== TG 14:0_18:3_18:3 ==

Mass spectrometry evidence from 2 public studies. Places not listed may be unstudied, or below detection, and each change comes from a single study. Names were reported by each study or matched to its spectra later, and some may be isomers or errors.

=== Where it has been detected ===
aerial parts (Arabidopsis thaliana)  1 study
skeletal muscle (Danio rerio)  1 study
aerial parts (Oryza sativa)  1 study
aerial parts (Solanum melongena)  1 study